# tmem-120 – TMEM (Human TransMEMbrane protein) homolog, Caenorhabditis elegans

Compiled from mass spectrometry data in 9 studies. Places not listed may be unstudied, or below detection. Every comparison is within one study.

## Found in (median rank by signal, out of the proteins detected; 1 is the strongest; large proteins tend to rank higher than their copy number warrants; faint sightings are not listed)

  whole animal | #1300 of 5500 (2 studies, 990 to 1600)
  whole organism | #1400 of 5100 (3 studies, 720 to 3100)
  intestine | #1100 of 2100 (1 study)
  adult worm | #1400 of 2100 (1 study)
  gonad | #1700 of 2700 (1 study)

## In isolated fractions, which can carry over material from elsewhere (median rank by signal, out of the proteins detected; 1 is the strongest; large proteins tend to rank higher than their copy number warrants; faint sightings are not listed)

  whole animal, polysomes | #760 of 2900 (1 study)
  whole animal, insoluble fraction | #950 of 3900 (1 study)

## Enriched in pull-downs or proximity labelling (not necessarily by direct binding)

  streptavidin pull-downs from whole-worm lysates of Caenorhabditis elegans; SUTU-7::TurboID pull-down vs rab-3 promoter TurboID control pull-down: 15-fold (n=3)

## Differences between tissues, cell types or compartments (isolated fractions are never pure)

  Caenorhabditis elegans; gonad vs intestine, single-worm tissue: 14-fold lower (n=6)
  Caenorhabditis elegans; gonad vs intestine, tissue pooled from five worms: 7.7-fold lower (n=4)
  Caenorhabditis elegans; gonad vs intestine: 4.6-fold lower (n=3)